== CHLRE_11g481115v5, C2H2-type domain-containing protein, Chlamydomonas reinhardtii ==

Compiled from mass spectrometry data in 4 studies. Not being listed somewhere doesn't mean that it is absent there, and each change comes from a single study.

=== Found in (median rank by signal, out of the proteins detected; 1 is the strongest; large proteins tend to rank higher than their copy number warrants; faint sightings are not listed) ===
- cultured cells  no. 4400 of 9200 (2 studies, 3100 to 5600)

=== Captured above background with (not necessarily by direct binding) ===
- anti-HA pull-downs from Chlamydomonas reinhardtii cells | HA-tagged uL5 pull-down (chloramphenicol) vs untagged control pull-down | 19× (n=3)
- anti-HA pull-downs from Chlamydomonas reinhardtii cells | HA-tagged uS3 pull-down (chloramphenicol) vs wild-type untagged control pull-down | quantified only in uS3 chloramphenicol (n=3)
- anti-HA pull-downs of plastid ribosomes (uL5c-HA) from Chlamydomonas reinhardtii CC-1690 cells vs anti-HA pull-downs from Chlamydomonas reinhardtii CC-1690 cells without HA-tagged protein | uL5c-HA pull-down vs untagged control, both at 25 °C | quantified only in L5-HA 25C (n=3)
- anti-HA pull-downs of plastid ribosomes (uL5c-HA) from Chlamydomonas reinhardtii CC-1690 cells vs anti-HA pull-downs from Chlamydomonas reinhardtii CC-1690 cells without HA-tagged protein | uL5c-HA pull-down vs untagged control, both after 180 min at 40 °C | quantified only in L5-HA 180 min heat (n=3)